== Sus scrofa A0A287B262, Uncharacterized protein ==

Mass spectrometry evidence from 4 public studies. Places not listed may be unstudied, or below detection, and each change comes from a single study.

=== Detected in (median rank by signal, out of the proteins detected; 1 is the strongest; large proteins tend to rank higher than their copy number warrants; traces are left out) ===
* skeletal muscle: no. 150 of 780 (1 study)
* endometrium: no. 1900 of 5100 (1 study)
* distal colon: no. 1500 of 3200 (1 study)
* jejunum: no. 1800 of 3500 (1 study)
* ileum: no. 1800 of 3300 (1 study)
* duodenum: no. 2000 of 3500 (1 study)
* stomach pylorus: no. 2000 of 3000 (1 study)

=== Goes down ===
* exudate from pork longissimus lumborum muscle, peptides below 10 kDa | storage at -2 C for 25 days vs fresh | quantified only in fresh (n=3)
* exudate from pork longissimus lumborum muscle, peptides below 10 kDa | storage at 4 C for 15 days vs fresh | quantified only in fresh (n=3)

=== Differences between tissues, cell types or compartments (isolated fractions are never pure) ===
* gastrointestinal mucus of adult pig | jejunum vs proximal colon | 1.6x higher (n=3)